## ndufb3 NADH dehydrogenase [ubiquinone] 1 beta subcomplex subunit 3, Danio rerio

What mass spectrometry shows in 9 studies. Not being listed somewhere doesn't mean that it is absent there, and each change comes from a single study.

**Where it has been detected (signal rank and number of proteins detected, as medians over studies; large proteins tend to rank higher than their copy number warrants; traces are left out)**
* ventricle [#620 of 5000 (1 study)]
* liver [#720 of 5200 (1 study)]
* atrium [#760 of 5300 (1 study)]
* larval trunk [#800 of 5700 (1 study)]
* heart atrium [#460 of 830 (1 study)]
* heart [#610 of 1200 (1 study)]
* eye [#960 of 2700 (1 study)]
* embryo [#920 of 1500 (1 study)]
* PAC2 cells [#2800 of 6400 (1 study)]
* sperm [#2500 of 4700 (1 study)]